## CD247 T-cell surface glycoprotein CD3 zeta chain, Homo sapiens [P20963]

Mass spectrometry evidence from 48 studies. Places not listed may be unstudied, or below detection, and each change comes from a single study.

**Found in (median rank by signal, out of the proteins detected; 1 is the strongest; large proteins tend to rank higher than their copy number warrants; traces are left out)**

• CD8+ CAR-T cells [no. 440 of 6400 (1 study)]
• CD4+ CAR-T cells [no. 460 of 5100 (1 study)]
• CD4+CCR6+ T cells [no. 910 of 5000 (1 study)]
• memory T cells [no. 980 of 5500 (1 study)]
• naive T cells [no. 1000 of 5400 (1 study)]
• CD4+ T cells [no. 1000 of 5200 (4 studies, 640 to 1300)]
• regulatory T cells [no. 820 of 3100 (1 study)]
• induced regulatory T cells [no. 900 of 3500 (1 study)]
• conventional CD4+ T cells [no. 850 of 3000 (1 study)]
• activated CD4+ T cells [no. 930 of 3400 (1 study)]
• CD8+ T cell clones [no. 900 of 2800 (1 study)]
• CD8+ T cells [no. 850 of 2400 (2 studies, 800 to 890)]
• CD3+ T cells [no. 1000 of 3100 (1 study)]
• peripheral blood mononuclear cells [no. 1500 of 6100 (4 studies, 940 to 1700)]
• T cells [no. 1300 of 3900 (6 studies, 750 to 2700)]
• umbilical cord blood [no. 1100 of 2200 (1 study)]
• KARPAS-45 cells [no. 1600 of 3400 (1 study)]
• HPB-ALL cells [no. 1600 of 3200 (1 study)]
• head and neck squamous cell carcinoma tumor [no. 2700 of 9200 (1 study)]
• thymus [no. 1700 of 3100 (1 study)]
• Jurkat cells [no. 2600 of 6500 (13 studies, middle half 1200 to 3100)]
• jejunal enterocytes [no. 2600 of 6200 (1 study)]
• spleen [no. 2000 of 3200 (1 study)]
• tonsil [no. 2900 of 5000 (1 study)]
• jejunal mucosa [no. 4000 of 6400 (1 study)]
• MOLT-4 cells [no. 4200 of 6100 (1 study)]
• JJN-3 cells [no. 5600 of 8400 (1 study)]
• lymphoma cell lines [no. 5900 of 9100 (1 study)]

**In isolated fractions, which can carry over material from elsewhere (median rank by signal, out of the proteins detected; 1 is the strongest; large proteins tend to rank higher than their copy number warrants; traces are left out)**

• natural killer cells, extracellular vesicles [no. 54 of 700 (1 study)]
• regulatory T cells, extracellular vesicles [no. 69 of 840 (1 study)]
• CD4+ T cells, extracellular vesicles [no. 110 of 1000 (1 study)]
• CD8+ T cells, extracellular vesicles [no. 94 of 580 (1 study)]
• Jurkat cells, extracellular vesicles [no. 700 of 4100 (2 studies, 270 to 1100)]
• ascites, extracellular vesicles [no. 880 of 2900 (1 study)]

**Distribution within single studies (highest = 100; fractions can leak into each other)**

• COG-LL-317 cells 100, TALL-104 cells 71, HPB-ALL cells 65, MOLT-16 cells 39, down to COG-LL-394h cells 2
• Jurkat cells 100

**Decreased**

• chronic vs acute stimulation at day 6 [in vitro stimulated primary human T cells]: 7.7× (n=3)
• chronic vs acute stimulation at day 8 [in vitro stimulated primary human T cells]: 6.4× (n=3)

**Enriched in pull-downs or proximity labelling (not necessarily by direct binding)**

• Kv1.3-TurboID fusion pull-down vs non-TurboID control pull-down [streptavidin pull-downs of biotinylated proteins from human Jurkat T cells]: quantified only in Kv1.3-TurboID (n=3)

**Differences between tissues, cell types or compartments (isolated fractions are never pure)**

• membrane/organelle fraction vs cytosol, resting cells [Homo sapiens CD4+ T cells]: 3.1× higher (n=3)
• CD8+ T cells vs B cells [Homo sapiens]: quantified only in CD8 T cells (n=4)
• 30,000 g pellet vs 10,000 g pellet [extracellular vesicles from conditioned medium of human Jurkat cells]: 2.3× higher (n=3)
• 100,000 g pellet vs 10,000 g pellet [extracellular vesicles from conditioned medium of human Jurkat cells]: 5× higher (n=3)
• monocytes vs CD8+ T cells [Homo sapiens]: quantified only in CD8 T cells (n=4)